== Streptomyces albus strain carrying three copies of the CYP119 gene compared with a control strain ==

Streptomyces albus was engineered to carry three copies of a five-mutation variant of CYP119. CYP119 is a thermostable cytochrome P450 from Sulfolobus acidocaldarius, used as the protein scaffold for an iridium-containing artificial metalloenzyme that performs abiological carbene transfer. The engineered strain was compared with a control strain without the gene. Both were grown for one day in TSB medium at 30 °C.

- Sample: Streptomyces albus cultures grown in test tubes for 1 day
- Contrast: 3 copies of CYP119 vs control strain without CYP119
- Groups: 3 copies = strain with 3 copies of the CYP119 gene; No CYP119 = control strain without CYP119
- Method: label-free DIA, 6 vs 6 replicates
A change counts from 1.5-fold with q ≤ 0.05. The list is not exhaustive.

Of 1378 proteins compared, 171 were higher and 119 lower in “3 copies” than in “No CYP119”.

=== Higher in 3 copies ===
- JBx_275509 – CYP119_fivemutants	620x, 6/6 agree
- SSHG_05442 – Inositol monophosphatase	28x, 6/6 agree
- SSHG_01496 – Uncharacterized protein	22x, 6/6 agree
- SSHG_02073 – SWIM zinc finger family protein	19x, 6/6 agree
- SSHG_01498 – Pentachlorophenol monooxygenase	16x, 6/6 agree
- SSHG_01502 – Biotin carboxylase	14x, 6/6 agree
- SSHG_03895 – Transcriptional activator protein	7.5x, 6/6 agree
- uvrB – UvrABC system protein B	6.8x, 6/6 agree
- ligA – DNA ligase	6.7x, 6/6 agree
- SSHG_03961 – Lysine/ornithine decarboxylase	6.4x, 6/6 agree
- ilvE – Branched-chain-amino-acid aminotransferase	6.4x, 6/6 agree
- SSHG_01503 – Uncharacterized protein	6.4x, 6/6 agree
- SSHG_01071 – Branched-chain amino acid ABC transporter ATP-binding protein	6x, 6/6 agree
- SSHG_02906 – Secreted penicillin-binding protein	5.7x, 6/6 agree
- SSHG_05532 – Secreted solute binding protein	5.5x, 6/6 agree
- SSHG_03635 – Sensor histidine-kinase	5.3x, 6/6 agree
- SSHG_05355 – Malate synthase	5x, 6/6 agree
- SSHG_00863 – Secreted serine protease	4.8x, 6/6 agree
- SSHG_01457 – Deoxyguanosinetriphosphate triphosphohydrolase-like protein	4.7x, 6/6 agree
- SSHG_00778 – Glycerol uptake facilitator protein	4.4x, 6/6 agree
- SSHG_02482 – ABC transporter ATP-binding protein	4.3x, 6/6 agree
- SSHG_03806 – Molybdopterin biosynthesis protein	4.3x, 6/6 agree
- SSHG_01500 – Aminotransferase	4.2x, 6/6 agree
- SSHG_03370 – Uncharacterized protein	4.2x, 6/6 agree
- SSHG_00949 – Peptidase S8	4.2x, 6/6 agree
- SSHG_00734 – Glycine betaine ABC transport system permease	4.2x, 6/6 agree
- SSHG_01240 – Pyruvate dehydrogenase E1 component	4.2x, 6/6 agree
- SSHG_02498 – Amino acid ABC transporter amino acid-binding protein	4.1x, 6/6 agree
- SSHG_03546 – Uncharacterized protein	4x, 5/5 agree
- recA – Protein RecA	4x, 6/6 agree
- SSHG_03820 – Exodeoxyribonuclease	3.9x, 6/6 agree
- SSHG_01928 – Aldehyde dehydrogenase	3.8x, 6/6 agree
- SSHG_00791 – Uncharacterized protein	3.8x, 6/6 agree
- SSHG_00448 – Oxidoreductase	3.7x, 6/6 agree
- SSHG_00963 – Enoyl-CoA hydratase/isomerase	3.5x, 6/6 agree
- SSHG_02164 – Glyceraldehyde-3-phosphate dehydrogenase	3.5x, 6/6 agree
- SSHG_03901 – ABC-type xenobiotic transporter	3.4x, 6/6 agree
- SSHG_04879 – ATP-dependent DNA helicase	3.4x, 6/6 agree
- SSHG_01576 – Membrane protein	3.4x, 6/6 agree
- SSHG_01529 – Cytidine deaminase	3.3x, 6/6 agree
- SSHG_03108 – MerR-family transcriptional regulator	3.2x, 6/6 agree
- SSHG_01595 – Uncharacterized protein	3.1x, 6/6 agree
- SSHG_05130 – Ricin B lectin	3.1x, 6/6 agree
- SSHG_05427 – Secreted protein	3.1x, 6/6 agree
- pdxH – Pyridoxine/pyridoxamine 5'-phosphate oxidase	3x, 6/6 agree
- xseA – Exodeoxyribonuclease 7 large subunit	3x, 6/6 agree
- SSHG_02009 – Uncharacterized protein	3x, 6/6 agree
- SSHG_04366 – Uncharacterized protein	3x, 5/5 agree
- SSHG_01492 – Phosphoribosylglycinamide synthetase	3x, 6/6 agree
- SSHG_01070 – Branched-chain amino acid ABC transporter ATP-binding protein	3x, 6/6 agree
- SSHG_04236 – Peptidase	2.9x, 6/6 agree
- SSHG_03406 – tRNA synthetase	2.9x, 6/6 agree
- radA – DNA repair protein RadA	2.8x, 6/6 agree
- SSHG_01629 – Serine protease	2.8x, 6/6 agree
- SSHG_01194 – RNA-binding protein	2.8x, 6/6 agree
- SSHG_03408 – Lysine N6-hydroxylase/L-ornithine N5-oxygenase	2.8x, 6/6 agree
- SSHG_03404 – Uncharacterized protein	2.8x, 6/6 agree
- SSHG_00792 – Uncharacterized protein	2.7x, 6/6 agree
- SSHG_04587 – Uncharacterized protein	2.7x, 6/6 agree
- SSHG_03923 – Lipoprotein	2.6x, 6/6 agree
- SSHG_05441 – Gamma-glutamyltranspeptidase	2.6x, 6/6 agree
- SSHG_01277 – Arsenate reductase	2.6x, 6/6 agree
- SSHG_03306 – Class I SAM-dependent methyltransferase	2.6x, 6/6 agree
- SSHG_01701 – Carbohydrate kinase	2.6x, 6/6 agree
- glpK – Glycerol kinase	2.5x, 6/6 agree
- SSHG_03410 – Diaminobutyrate-2-oxoglutarate transaminase	2.5x, 6/6 agree
- SSHG_04059 – Secreted protein	2.5x, 6/6 agree
- SSHG_02340 – WXG100 family type VII secretion target	2.4x, 6/6 agree
- SSHG_03131 – TetR-family transcriptional regulator	2.4x, 6/6 agree
- SSHG_05366 – Cytochrome P450 hydroxylase	2.4x, 6/6 agree
- SSHG_03403 – Rhodanese-like domain-containing protein	2.4x, 6/6 agree
- SSHG_02275 – Predicted protein	2.4x, 4/5 agree
- SSHG_01067 – Branched chain amino acid binding protein	2.3x, 6/6 agree
- SSHG_02303 – Acetyltransferase	2.3x, 6/6 agree
- SSHG_01764 – Sugar binding secreted protein	2.3x, 6/6 agree
- SSHG_04198 – Amidase	2.3x, 6/6 agree
- SSHG_04535 – Secreted serine protease	2.3x, 6/6 agree
- SSHG_05278 – Uncharacterized protein	2.3x, 5/6 agree
- SSHG_02501 – ABC transporter ATP-binding protein	2.3x, 6/6 agree
- SSHG_05145 – ABC transporter solute-binding protein	2.3x, 6/6 agree
- SSHG_05435 – Hydrolase	2.3x, 6/6 agree
- SSHG_04317 – Uncharacterized protein	2.2x, 6/6 agree
- SSHG_02681 – Glutamate dehydrogenase	2.2x, 6/6 agree
- SSHG_02577 – Esterase	2.2x, 6/6 agree
- SSHG_04005 – Nucleotide phosphorylase	2.2x, 6/6 agree
- SSHG_00989 – Dithiol-disulfide isomerase	2.2x, 5/6 agree
- SSHG_02455 – Uncharacterized protein	2.2x, 6/6 agree
- SSHG_03630 – Cytochrome P450-family protein	2.2x, 6/6 agree
- SSHG_00964 – Transcriptional regulator	2.2x, 6/6 agree
- SSHG_03185 – Epoxide hydrolase	2.1x, 6/6 agree
- SSHG_05089 – Transcriptional regulator	2.1x, 6/6 agree
- SSHG_00749 – Cytochrome P450	2.1x, 6/6 agree
- SSHG_04893 – LacI family transcription regulator	2.1x, 6/6 agree
- SSHG_05420 – Exonuclease	2.1x, 6/6 agree
- SSHG_04908 – Acyl-CoA synthetase	2.1x, 6/6 agree
- SSHG_03631 – Cytochrome P450-family protein	2x, 6/6 agree
- SSHG_04061 – Uncharacterized protein	2x, 6/6 agree
- SSHG_05536 – Secreted protein	2x, 6/6 agree
- SSHG_03594 – Cold shock protein	2x, 6/6 agree
- SSHG_01792 – Polyphosphate glucokinase	2x, 6/6 agree
- SSHG_04381 – Uncharacterized protein	2x, 4/4 agree
- uvrA – UvrABC system protein A	2x, 6/6 agree
- SSHG_00907 – DNA repair protein RecN	2x, 6/6 agree
- SSHG_00275 – Thioredoxin	2x, 6/6 agree
- SSHG_03633 – Uncharacterized protein	1.9x, 6/6 agree
- SSHG_04657 – Histidine kinase	1.9x, 6/6 agree
- SSHG_03632 – ATP/GTP binding protein	1.9x, 6/6 agree
- SSHG_01493 – NAD(P)H-dependent oxidoreductase	1.9x, 6/6 agree
- SSHG_00656 – Lipoprotein	1.8x, 6/6 agree
- SSHG_02465 – L-allo-threonine aldolase	1.8x, 6/6 agree
- SSHG_05809 – Oxidoreductase	1.8x, 6/6 agree
- SSHG_03322 – Lipoprotein	1.8x, 5/5 agree
- SSHG_04882 – DNA hydrolase with mutT domain-containing protein	1.8x, 6/6 agree
- SSHG_03400 – Uncharacterized protein	1.8x, 6/6 agree
- SSHG_04578 – Oligopeptide/dipeptide ABC transporter	1.8x, 6/6 agree
- SSHG_03398 – GntR-family regulatory protein	1.8x, 6/6 agree
- SSHG_02114 – Succinic semialdehyde dehydrogenase	1.8x, 6/6 agree
- SSHG_00172 – Maltose O-acetyltransferase	1.7x, 6/6 agree
- SSHG_01922 – Purine nucleoside phosphorylase	1.7x, 6/6 agree
- SSHG_02318 – Uncharacterized protein	1.7x, 6/6 agree
- SSHG_03529 – Cold shock protein	1.7x, 6/6 agree
- polA – DNA polymerase I	1.7x, 6/6 agree
- SSHG_04122 – ArsR-family transcriptional regulator	1.7x, 6/6 agree
- nth – Endonuclease III	1.7x, 6/6 agree
- recG – ATP-dependent DNA helicase RecG	1.7x, 6/6 agree
- SSHG_04783 – Peptide transport system secreted peptide binding protein	1.7x, 6/6 agree
- SSHG_02380 – Uncharacterized protein	1.7x, 6/6 agree
- SSHG_00449 – Monooxygenase	1.6x, 6/6 agree
- SSHG_04575 – Extracellular solute-binding protein	1.6x, 6/6 agree
- SSHG_02080 – ATP-dependent DNA helicase	1.6x, 6/6 agree
- SSHG_04579 – Oligopeptide/dipeptide ABC transporter	1.6x, 6/6 agree
- SSHG_01036 – Export associated protein	1.6x, 6/6 agree
- SSHG_05187 – Predicted protein	1.6x, 5/5 agree
- C0Q91_30645 – 2-polyprenyl-6-methoxyphenol hydroxylase	1.6x, 6/6 agree
- SSHG_01385 – Antibiotic biosynthesis monooxygenase	1.6x, 6/6 agree
- gpsA – Glycerol-3-phosphate dehydrogenase	1.6x, 6/6 agree
- SSHG_01026 – Nucleotide-binding protein SSHG_01026	1.6x, 6/6 agree
- hutH – Histidine ammonia-lyase	1.6x, 6/6 agree
- C0Q91_24045 – Acyl-CoA dehydrogenase	1.6x, 6/6 agree
- SSHG_05201 – Glutathione peroxidase	1.6x, 6/6 agree
- SSHG_01438 – Oxidoreductase	1.6x, 6/6 agree
- SSHG_03527 – Threonine synthase	1.6x, 6/6 agree
- SSHG_03196	1.6x, 6/6 agree
- SSHG_04339 – RNA polymerase sigma factor	1.6x, 6/6 agree
- SSHG_02792 – Uncharacterized protein	1.6x, 6/6 agree
- SSHG_00697 – Uncharacterized protein	1.5x, 6/6 agree
- SSHG_04351 – Sugar ABC transporter solute-binding protein	1.5x, 6/6 agree
- SSHG_03680 – Monooxygenase	1.5x, 6/6 agree
- SSHG_01833 – Secreted protein	1.5x, 6/6 agree
- SSHG_02994 – Transcriptional regulator	1.5x, 6/6 agree
- SSHG_05148 – ROK-family transcriptional regulator	1.5x, 6/6 agree
- SSHG_02223 – Predicted protein	1.5x, 6/6 agree
- SSHG_04050 – UDP-glucose 4-epimerase	1.5x, 6/6 agree
- SSHG_01494 – Uncharacterized protein	1.5x, 6/6 agree
- SSHG_04402 – Two-component system response regulator	1.5x, 6/6 agree
- SSHG_00584 – Uncharacterized protein	1.5x, 6/6 agree
- SSHG_02833 – Predicted protein	1.5x, 6/6 agree
- SSHG_00985 – Ectoine hydroxylase	1.5x, 6/6 agree
- SSHG_00453 – Solute binding transport lipoprotein	1.5x, 6/6 agree
- rbpA – RNA polymerase-binding protein RbpA	1.5x, 6/6 agree
- SSHG_04913 – DNA-binding protein	1.5x, 6/6 agree
- SSHG_04290 – ATP-binding protein	1.5x, 6/6 agree

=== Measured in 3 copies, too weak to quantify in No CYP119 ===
- SSHG_02072 – Uncharacterized protein	6/6 replicates
- SSHG_02988 – Bifunctional deaminase-reductase domain-containing protein	6/6 replicates
- SSHG_02071 – Uncharacterized protein	6/6 replicates
- SSHG_02074 – Uncharacterized protein	6/6 replicates
- SSHG_05014 – Uncharacterized protein	5/6 replicates
- SSHG_04209 – Uncharacterized protein	6/6 replicates
- SSHG_00983 – Diaminobutyrate-2-oxoglutarate aminotransferase	6/6 replicates
- SSHG_00507 – DUF962 domain-containing protein	5/6 replicates
- SSHG_00967 – Uncharacterized protein	6/6 replicates

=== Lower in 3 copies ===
- lexA – LexA repressor	15x, 6/6 agree
- SSHG_02870 – Hydrolase	11x, 5/5 agree
- SSHG_03452 – ABC transport system transmembrane protein	10x, 6/6 agree
- SSHG_05234 – Transmembrane transporter	7.8x, 6/6 agree
- pckG – Phosphoenolpyruvate carboxykinase	7x, 6/6 agree
- SSHG_04914 – Uncharacterized protein	7x, 6/6 agree
- SSHG_03019 – ABC transporter ATP-binding protein	6.4x, 5/5 agree
- SSHG_01919 – DeoR-family transcriptional regulator	6x, 2/2 agree
- SSHG_05626 – Fatty acid oxidative multifunctional enzyme	5.9x, 6/6 agree
- SSHG_03092 – Phosphoribosylamine--glycine ligase	5.4x, 6/6 agree
- SSHG_05213 – Ferredoxin-nitrite reductase	5.3x, 6/6 agree
- SSHG_01269 – Precorrin-8X methylmutase	5.2x, 4/4 agree
- SSHG_03568 – DNA-binding protein	5.1x, 6/6 agree
- SSHG_03012 – ABC transporter ATP-binding protein	4.5x, 6/6 agree
- SSHG_03010 – Cytochrome oxidase subunit I	4.3x, 6/6 agree
- SSHG_04610 – Acetolactate synthase I small subunit	4.3x, 6/6 agree
- argH – Argininosuccinate lyase	4.2x, 5/5 agree
- SSHG_04928 – Oxidoreductase	4.1x, 6/6 agree
- SSHG_02404 – Uncharacterized protein	3.6x, 4/4 agree
- SSHG_02590 – Transcriptional regulator	3.6x, 4/4 agree
- SSHG_01006 – ABC transporter	3.5x, 5/5 agree
- mqnA – Chorismate dehydratase	3.5x, 5/5 agree
- pdxT – Pyridoxal 5'-phosphate synthase subunit PdxT	3.5x, 6/6 agree
- SSHG_03453 – ABC transport system ATP-binding protein	3.5x, 6/6 agree
- SSHG_04703 – Uncharacterized protein	3.3x, 6/6 agree
- SSHG_00339 – Beta-glucosidase	3.3x, 6/6 agree
- SSHG_02720 – Cytochrome P450	3.2x, 3/3 agree
- SSHG_05208 – Sulfate adenylyltransferase subunit 1	3.2x, 2/2 agree
- SSHG_01749 – Monooxigenase	3.1x, 3/3 agree
- SSHG_04588 – Cytokinin riboside 5'-monophosphate phosphoribohydrolase	2.9x, 6/6 agree
- SSHG_03938 – ABC transporter ATP-binding protein	2.9x, 6/6 agree
- SSHG_03426 – Cold shock protein	2.8x, 6/6 agree
- SSHG_04128 – 4-hydroxyphenylpyruvate dioxygenase	2.8x, 6/6 agree
- SSHG_02609 – Sulfurtransferase	2.7x, 6/6 agree
- SSHG_04104 – Transcriptional regulator	2.7x, 5/6 agree
- SSHG_04732 – Aminotransferase class III	2.7x, 6/6 agree
- SSHG_02100 – Two-component system response regulator	2.7x, 6/6 agree
- SSHG_04619 – Proline dehydrogenase	2.6x, 6/6 agree
- tilS – tRNA(Ile)-lysidine synthase	2.5x, 6/6 agree
- SSHG_04740 – Aldehyde dehydrogenase	2.5x, 4/4 agree
- SSHG_01542 – Adenine deaminase	2.5x, 6/6 agree
- pdxS – Pyridoxal 5'-phosphate synthase subunit PdxS	2.4x, 6/6 agree
- metN – Methionine import ATP-binding protein MetN	2.3x, 6/6 agree
- SSHG_04542 – Uncharacterized protein	2.2x, 6/6 agree
- SSHG_05884 – Phosphoenolpyruvate-protein phosphotransferase	2.2x, 6/6 agree
- SSHG_01775 – Uncharacterized protein	2.1x, 6/6 agree
- SSHG_00561 – Inositol-5-monophosphate dehydrogenase	2.1x, 6/6 agree
- ahcY – Adenosylhomocysteinase	2.1x, 6/6 agree
- SSHG_03440 – Two component system DNA binding response regulator	2x, 6/6 agree
- leuB – 3-isopropylmalate dehydrogenase	2x, 5/5 agree
- SSHG_02687 – Uncharacterized protein	2x, 5/5 agree
- SSHG_01713 – Acetolactate synthase	2x, 5/6 agree
- SSHG_04151 – Secreted protein	2x, 6/6 agree
- SSHG_05281 – Acyl-CoA synthetase	2x, 6/6 agree
- SSHG_00285 – Succinate dehydrogenase/fumarate reductase iron-sulfur subunit	2x, 6/6 agree
- SSHG_01799 – Fructose-1,6-bisphosphatase	1.9x, 6/6 agree
- SSHG_04844 – Glutamate uptake system ATP-binding protein	1.9x, 6/6 agree
- SSHG_05206 – ABC-type sulfate transporter periplasmic binding protein	1.9x, 5/5 agree
- SSHG_00612 – Peptidyl-prolyl cis-trans isomerase	1.9x, 6/6 agree
- SSHG_01486 – Pyruvate, phosphate dikinase	1.9x, 6/6 agree
- SSHG_01563 – YceI family protein	1.8x, 6/6 agree
- SSHG_00056 – Actinomycin synthetase II	1.8x, 6/6 agree
- SSHG_02053 – Uncharacterized protein	1.8x, 6/6 agree
- SSHG_00286 – Succinate dehydrogenase flavoprotein subunit	1.8x, 6/6 agree
- SSHG_03779 – Phenylacetic acid degradation protein PaaI	1.8x, 6/6 agree
- SSHG_00059 – Uncharacterized protein	1.8x, 6/6 agree
- SSHG_00896 – Alanine dehydrogenase	1.8x, 6/6 agree
- SSHG_02376 – Unk1 protein	1.8x, 6/6 agree
- SSHG_01751 – Siderophore biosynthetic enzyme	1.7x, 6/6 agree
- SSHG_04145 – Cysteine synthase	1.7x, 6/6 agree
- SSHG_02871 – Uncharacterized protein	1.7x, 6/6 agree
- SSHG_01018 – 6-phosphogluconolactonase	1.7x, 6/6 agree
- hutU – Urocanate hydratase	1.7x, 6/6 agree
- SSHG_04362 – Anti-sigma factor	1.7x, 6/6 agree
- SSHG_00353 – Ligase	1.7x, 6/6 agree
- SSHG_04810 – DUF4115 domain-containing protein	1.7x, 6/6 agree
- SSHG_04749 – 4-aminobutyrate aminotransferase	1.7x, 6/6 agree
- SSHG_05313 – TetR-family transcriptional regulator	1.7x, 6/6 agree
- SSHG_00559 – Hydrolase	1.7x, 6/6 agree
- SSHG_04970 – Glyceraldehyde-3-phosphate dehydrogenase	1.6x, 6/6 agree
- SSHG_00657 – Lipoprotein	1.6x, 6/6 agree
- SSHG_00981 – Aspartate aminotransferase	1.6x, 6/6 agree
- SSHG_04502 – Uncharacterized protein	1.6x, 6/6 agree
- miaA – tRNA dimethylallyltransferase	1.6x, 6/6 agree
- argG – Argininosuccinate synthase	1.6x, 6/6 agree
- SSHG_05280 – Acetyl-coenzyme A synthetase	1.6x, 6/6 agree
- SSHG_04648 – Carboxyl transferase	1.6x, 6/6 agree
- SSHG_03578 – Uncharacterized protein	1.6x, 6/6 agree
- SSHG_04049 – NAD-glutamate dehydrogenase	1.6x, 6/6 agree
- SSHG_04609 – Acetolactate synthase	1.6x, 6/6 agree
- SSHG_03579 – ATP/GTP-binding protein	1.6x, 6/6 agree
- SSHG_04384 – Permease	1.6x, 6/6 agree
- SSHG_05073 – ABC-type Fe3+-hydroxamate transport system	1.6x, 6/6 agree
- clpX – ATP-dependent Clp protease ATP-binding subunit ClpX	1.5x, 6/6 agree
- SSHG_03780 – Phenylacetate-coenzyme A ligase	1.5x, 6/6 agree
- SSHG_03576 – Sensor histidine kinase	1.5x, 6/6 agree
- purQ – Phosphoribosylformylglycinamidine synthase subunit PurQ	1.5x, 6/6 agree
- SSHG_00057 – Actinomycin synthetase II	1.5x, 6/6 agree
- SSHG_03770 – Phenylacetic acid degradation NADH oxidoreductase PaaE	1.5x, 6/6 agree
- SSHG_03120 – Tellurium resistance protein	1.5x, 6/6 agree
- guaA – GMP synthase [glutamine-hydrolyzing]	1.5x, 6/6 agree
- pyrB – Aspartate carbamoyltransferase	1.5x, 6/6 agree
- purL – Phosphoribosylformylglycinamidine synthase subunit PurL	1.5x, 6/6 agree
- SSHG_00500 – Phosphoenolpyruvate-protein phosphotransferase	1.5x, 6/6 agree
- lepA – Elongation factor 4	1.5x, 6/6 agree
- SSHG_00090 – Polyketide synthase	1.5x, 6/6 agree
- SSHG_05652 – ABC transporter ATP-binding component	1.5x, 6/6 agree
- mqnE – Aminodeoxyfutalosine synthase	1.5x, 6/6 agree

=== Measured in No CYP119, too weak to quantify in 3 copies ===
- SSHG_03097 – ABC transporter ATP-binding protein	6/6 replicates
- SSHG_00748	6/6 replicates
- SSHG_00744 – Cytochrome P450	6/6 replicates
- SSHG_04370 – Nucleotide-binding protein	6/6 replicates
- SSHG_01249 – Regulatory protein	5/6 replicates
- SSHG_02030 – Predicted protein	6/6 replicates
- SSHG_02403 – ECF sigma factor	5/6 replicates
- SSHG_02805 – Integral membrane protein	5/6 replicates
- SSHG_05209 – Sulfate adenylyltransferase	6/6 replicates
- SSHG_00883 – Uncharacterized protein	6/6 replicates
- SSHG_02276 – Uncharacterized protein	6/6 replicates

The CYP119 variant dominates the increases. UvrB and DNA ligase rise while the LexA repressor drops sharply, which suggests an SOS-like DNA damage response. Glycerol kinase, a glycerol uptake facilitator and malate synthase also increase. The engineered and control strains are separately constructed lines, so part of the difference may reflect the construct rather than the enzyme.